# Mus musculus Taf5l TAF5-like RNA polymerase II p300/CBP-associated factor-associated factor 65 kDa subunit 5L

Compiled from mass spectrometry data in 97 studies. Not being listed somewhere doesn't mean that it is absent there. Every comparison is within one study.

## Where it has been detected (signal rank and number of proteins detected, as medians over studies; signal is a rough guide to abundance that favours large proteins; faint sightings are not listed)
naive CD4+ T cells | #1700 of 4200 (2 studies, 1500 to 1900)
Th17 cells | #2200 of 6000 (1 study)
BV-2 cells | #2300 of 6200 (3 studies, 520 to 4900)
NSC-34 cells | #2700 of 6300 (1 study)
forebrain excitatory neurons | #2300 of 4700 (1 study)
activated CD4+ T cells | #2300 of 4600 (2 studies, 2100 to 2600)
intestinal epithelial cells | #3000 of 7300 (1 study)
γδT17 cells | #2800 of 6100 (1 study)
ML-1 cells | #3100 of 7000 (1 study)
Th2 cells | #3200 of 7200 (2 studies, 3000 to 3500)
B cells | #3200 of 6800 (2 studies, 2400 to 3900)
N9 microglia | #3100 of 6300 (1 study)
MIN6 cells | #3900 of 8300 (1 study)
activated B cells | #3700 of 7800 (2 studies, 3000 to 4400)
retinal progenitor cells | #3000 of 4700 (1 study)
CD4+ T cells | #3700 of 7100 (6 studies, 3100 to 4600)
blood progenitor cells | #4100 of 8300 (1 study)
MutuDC cells | #3600 of 6400 (1 study)
embryonic stem cells | #3400 of 5500 (10 studies, middle half 3000 to 3600)
E0771 cells | #3600 of 6000 (1 study)
immortalized macrophages | #3300 of 4900 (1 study)
lymph node T cells | #4000 of 7000 (1 study)
neocortex | #3400 of 5100 (1 study)
bone marrow inflammatory monocytes | #3900 of 6700 (1 study)
cortical neurons | #3400 of 4900 (1 study)
embryonic fibroblasts | #4100 of 6900 (7 studies, 920 to 5200)
IMG microglial cells | #4300 of 7700 (2 studies, 3400 to 5200)
CD8+ T cells | #4100 of 6900 (8 studies, middle half 4000 to 4600)
microglia | #4200 of 7000 (1 study)
Neuro-2a cells | #4200 of 7200 (2 studies, 3700 to 4800)
mIMCD3 cells | #3700 of 5500 (1 study)
spleen | #4600 of 8600 (2 studies, 4000 to 5300)
somites | #4300 of 7500 (1 study)
pluripotent stem cells | #4200 of 7000 (1 study)
T cells | #4200 of 6800 (2 studies, 3700 to 4700)
ovary | #4600 of 7900 (1 study)
anterior presomitic mesoderm | #4500 of 7500 (1 study)
cytotoxic T cells | #4300 of 6800 (3 studies, 4000 to 4300)
MH22a cells | #4200 of 6300 (1 study)
blood myeloid cells | #4100 of 6000 (1 study)
spermatogonia | #4600 of 7300 (1 study)
muscle stem cells | #4500 of 6900 (1 study)
posterior presomitic mesoderm | #4700 of 7400 (1 study)
podocytes | #4800 of 7400 (1 study)
thymus | #5000 of 8000 (1 study)
hematopoietic progenitor cells | #4600 of 6600 (1 study)
retina | #4900 of 7300 (1 study)
glomeruli | #5800 of 9700 (1 study)
testis | #5700 of 8600 (3 studies, 5400 to 6900)
primary neurons | #6000 of 9200 (1 study)

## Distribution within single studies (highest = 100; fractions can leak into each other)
fractions of neural stem cells: nucleus 100, whole 48, cytosol 47

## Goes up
T-cadherin siRNA vs control siRNA, in C2C12 mouse myotubes: 1.6x (n=4)
ischemia-reperfusion injury vs sham, both on methionine-deprived diet, in kidney of male mice: 2x (n=3)
IgE and IL-33 vs untreated, in cultured primary mouse mast cells: 1.6x (n=4)
4F mini-oocytes (day 21) vs in vivo fully grown oocytes, in oocyte-like cells (mini-oocytes) induced in culture from mouse embryonic stem cells vs fully grown oocytes collected from ovaries of mice: 2.3x (n=3)

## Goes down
Compound 27 Elovl1 inhibitor (5 days) vs vehicle, in cytoplasmic fraction of bone marrow cells from INR leukemic mice co-cultured with bone marrow endothelial cells: 1.7x (n=3)
2iL to serum/LIF for 7 days vs 2iL, in mouse E14Tg2a embryonic stem cells: 1.6x (n=3)
CHIR99021 only (PD0325901 withdrawn) for 3 days vs 2iL, in mouse E14Tg2a embryonic stem cells: 2.3x (n=3)
epiblast-like cells (48 h differentiation) vs naive embryonic stem cells, both wild type, in epiblast-like cells differentiated for 48 h from mouse J1 embryonic stem cells vs naive mouse J1 embryonic stem cells cultured in 2i/LIF: 1.6x (n=3)
4 weeks vs 1 week of age, in kidney of C57BL/6J mice: 1.9x (n=10)
ethanol vs untreated, in Bbs4 knockout cells, in mouse kidney medullary (KM) cells: quantified only in Bbs4 KO untreated (n=3)
postnatal day 5 vs day 2, in oocytes isolated from mouse ovaries: 31x (n=6)
ERK inhibitor (24 h) vs DMSO, in primary myoblasts isolated from mouse gastrocnemius muscle and expanded in culture: quantified only in DMSO control (n=3)

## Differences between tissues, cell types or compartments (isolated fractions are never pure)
nucleus vs whole cell input, in mouse neural stem cells: 2.1x higher (n=4)
nucleus vs cytosol, in mouse neural stem cells: 2.1x higher (n=4)

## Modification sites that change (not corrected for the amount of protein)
S230 phosphorylation (Q91WQ5): 4OHT induction of cRAF-ErT2 (2 h) vs non-induced, both with DMSO, in Erk1-knockout, Erk2-null mouse embryonic stem cells expressing analogue-sensitive Erk2 Q103A and inducible cRAF-ErT2: 1.4x higher (n=3)